# Pyrococcus furiosus PF1487 Putative thiamin biosynthesis protein thiI [AAL81611.1]

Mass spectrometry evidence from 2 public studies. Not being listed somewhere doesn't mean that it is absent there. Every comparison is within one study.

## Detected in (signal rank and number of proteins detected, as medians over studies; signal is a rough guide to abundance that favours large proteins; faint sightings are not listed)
- cultured cells [rank 150 of 720 (1 study)]

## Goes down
- severe heat shock (1 h) vs control [Pyrococcus furiosus DSM 3638 cells]: 1.6× (n=2)
- severe heat shock (2 h) vs control [Pyrococcus furiosus DSM 3638 cells]: 2.1× (n=2)
- severe heat shock (3 h) vs control [Pyrococcus furiosus DSM 3638 cells]: 1.6× (n=2)